**Gpsm3 (G-protein-signaling modulator 3), Mus musculus**

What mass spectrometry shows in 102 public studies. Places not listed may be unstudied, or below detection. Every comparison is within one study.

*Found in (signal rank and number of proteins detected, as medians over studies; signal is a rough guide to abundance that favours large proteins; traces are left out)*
• liver-recruited macrophages | no. 490 of 4600 (1 study)
• mast cells | no. 850 of 6600 (1 study)
• splenic red pulp macrophages | no. 1000 of 6400 (1 study)
• monocytic MDSCs | no. 600 of 1900 (1 study)
• forearm bone | no. 1100 of 6400 (1 study)
• bone marrow inflammatory monocytes | no. 1200 of 6700 (1 study)
• Hoxb8-derived neutrophils | no. 970 of 3900 (1 study)
• femur | no. 1200 of 6200 (1 study)
• pelvis | no. 1300 of 6100 (1 study)
• microglia | no. 1300 of 6000 (7 studies, 830 to 4000)
• peritoneal macrophages | no. 1500 of 6800 (1 study)
• bone marrow neutrophils | no. 1100 of 3700 (2 studies, 590 to 1700)
• CD4+ T cells | no. 1500 of 6100 (5 studies, 1400 to 4000)
• glomeruli | no. 1900 of 9700 (1 study)
• bone marrow-derived macrophages (Mus musculus with Mycobacterium avium) | no. 930 of 2100 (1 study)
• spleen T cells | no. 1300 of 3300 (1 study)
• glomerulus | no. 1800 of 6300 (3 studies, 430 to 5200)
• T cells | no. 2000 of 7400 (1 study)
• alveolar macrophages | no. 1600 of 4000 (1 study)
• gonadal white adipocytes | no. 2200 of 7600 (1 study)
• spleen | no. 2200 of 7500 (9 studies, middle half 1700 to 2500)
• preosteoclasts | no. 2000 of 5600 (1 study)
• bone marrow | no. 2100 of 6200 (3 studies, 1400 to 3000)
• γδT17 cells | no. 2100 of 6100 (1 study)
• calvaria | no. 1800 of 4600 (1 study)
• naive CD4+ T cells | no. 1500 of 3100 (1 study)
• synovial fluid cells | no. 1600 of 3100 (1 study)
• CD8+ T cells | no. 2400 of 6600 (9 studies, middle half 1800 to 3300)
• immortalized bone marrow-derived macrophages | no. 1800 of 3900 (4 studies, 1600 to 2600)
• bone marrow-derived macrophages | no. 1800 of 3500 (9 studies, middle half 980 to 2300)
• MutuDC cells | no. 2400 of 6400 (1 study)
• bone marrow-derived dendritic cells | no. 1800 of 3200 (1 study)
• T-cell blasts | no. 2100 of 4100 (1 study)
• RAW264.7 cells | no. 2400 of 5100 (2 studies, 1500 to 3300)
• osteoclasts | no. 2000 of 3400 (1 study)
• AML cells | no. 2600 of 5600 (1 study)
• cytotoxic T cells | no. 2700 of 6000 (3 studies, 2500 to 3200)
• lung | no. 3000 of 7000 (7 studies, 960 to 5800)
• peritoneal exudate cells | no. 2500 of 4700 (1 study)
• thymus | no. 3300 of 7900 (2 studies, 1900 to 4600)
• BV-2 cells | no. 3500 of 8100 (1 study)
• blood basophils | no. 2400 of 3700 (1 study)
• Hepa 1-6 cells | no. 2600 of 4500 (1 study)
• bone marrow monocytes | no. 2600 of 4100 (1 study)
• subcutaneous white adipose tissue | no. 3400 of 6100 (3 studies, 3400 to 4200)
• peritoneal mast cells | no. 3100 of 4700 (1 study)
• gonadal adipose tissue | no. 3700 of 6400 (1 study)
• lung tumor | no. 3500 of 5500 (1 study)
• Ba/F3 cells | no. 3600 of 5700 (1 study)
• spinal cord macrophages | no. 4600 of 8400 (1 study)
• liver | no. 4100 of 6300 (4 studies, 3500 to 6100)
• blood progenitor cells | no. 5000 of 8300 (1 study)
• kidney glomerulus | no. 5700 of 8800 (1 study)

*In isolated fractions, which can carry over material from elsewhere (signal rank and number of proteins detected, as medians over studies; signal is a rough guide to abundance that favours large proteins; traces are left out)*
• bone marrow-derived macrophages, phagosomes | no. 500 of 2100 (1 study)

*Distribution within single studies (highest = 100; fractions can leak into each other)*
• BV-2 cells 100, microglia 11
• spleen 100, bone marrow 98, lung 72, subcutaneous white adipose tissue 56, down to stomach 15

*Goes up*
• primary B cells from mouse lymph nodes | activated vs naive | quantified only in Activated control (n=3)
• B cells purified from lymph nodes of adult C57BL/6 mice | anti-CD40 + IL-4 (40 h) vs naive | quantified only in CD40 + IL-4 (n=3)
• B cells purified from lymph nodes of adult C57BL/6 mice | anti-IgM (40 h) vs naive | quantified only in IgM (n=3)
• B cells purified from lymph nodes of adult C57BL/6 mice | anti-IgM + anti-CD40 (40 h) vs naive | quantified only in IgM + CD40 (n=3)
• B cells purified from lymph nodes of adult C57BL/6 mice | anti-IgM + anti-CD40 + IL-4 (40 h) vs naive | quantified only in IgM + CD40 + IL-4 (n=3)
• B cells purified from lymph nodes of adult C57BL/6 mice | anti-IgM + IL-4 (40 h) vs naive | quantified only in IgM + IL-4 (n=3)
• cytoplasmic fraction of bone marrow cells from INR leukemic mice co-cultured with bone marrow endothelial cells | Compound 27 Elovl1 inhibitor (5 days) vs vehicle | 1.7-fold (n=3)
• membrane fraction of bone marrow cells from INR leukemic mice co-cultured with bone marrow endothelial cells | Compound 27 Elovl1 inhibitor (7 days) vs vehicle | 2-fold (n=3)
• epididymal visceral white adipose tissue of mice | 8 weeks high-fat diet vs 8 weeks regular chow | 4.2-fold (n=5)
• epididymal visceral white adipose tissue of mice | 4 weeks high-fat diet then 4 weeks chow vs 8 weeks regular chow | 3.3-fold (n=5)
• neutrophils differentiated from mouse Hoxb8 cells for 4 days vs mouse Hoxb8 cell-derived progenitors, before differentiation | day 4 neutrophils vs day 0 progenitors, control cells | 12-fold (n=3)
• kidney of mice with hepatocyte-specific Uox deletion and control mice | liver-specific Uox knockout vs control | 1.9-fold (n=6)
• liver of mice | CDAHFD vs regular chow | 2-fold (n=6)
• liver of adult male mice | fast food-mimicking diet vs low-fat diet, both at 22 °C for 24 weeks | 3.5-fold (n=6)
• cultured primary mouse mast cells | IgE and IL-4 vs untreated | 1.5-fold (n=4)
• cultured primary mouse mast cells | IgE and IL-33 vs untreated | 1.7-fold (n=4)
• pancreas of mice | cerulein-induced acute pancreatitis vs sham | 3-fold (n=6)
• phagosomes isolated from RAW264.7 mouse macrophages | IFN-γ activation vs resting | 4.8-fold (n=3)
• spleen of C57BL/6J mice | 4 weeks vs 1 week of age | 3-fold (n=10)

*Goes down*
• CD8+ T cells from wild-type mice | CD3/CD28 stimulation for 48 h vs not stimulated, Foxk1 knockout | 2.7-fold (n=4)
• J774.2 mouse macrophage cells | Mycobacterium tuberculosis infection (MOI 5, 24 h) vs uninfected | 1.6-fold (n=3)
• CD11b-positive microglia isolated from cerebrum of mice | APP NL-G-F knock-in vs wild type, 12 months old | 1.7-fold (n=3)
• naive CD4+ T cells purified from spleens of mice | 24 h activation with anti-CD3/CD28 vs resting, young mice | 2.3-fold (n=3)

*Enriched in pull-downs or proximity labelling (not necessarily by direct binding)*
• neutravidin pull-downs from mouse J774A.1 macrophage cells | TGM4 pull-down vs control pull-down | quantified only in TGM4 (n=3)

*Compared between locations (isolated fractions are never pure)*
• Mus musculus T-cell blasts | TIS vs parental cell lysate | 4.6-fold higher (n=3)
• Mus musculus T-cell blasts | TIS vs parental cell lysate | 2.8-fold higher (n=3)

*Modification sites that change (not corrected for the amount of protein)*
• S34 phosphorylation (Q3U1Z5): quiescent primary lung fibroblasts from mice, grown to confluence in culture | 32 °C vs 37 °C, both in 350 mOsm/l medium | 1.4-fold lower (n=2)
• S58 phosphorylation (Q3U1Z5): hearts of 15-week-old male FVB mice | ErbB2 knock-in with ERRα knockout vs wild type | quantified only in Wild type (n=5)
• Y107 phosphotyrosine (Q3U1Z5): mouse NMuMG mammary epithelial cells stably expressing the indicated construct | Fgfr2 lacking exon 18 vs full-length Fgfr2 | 5.6-fold higher (n=3)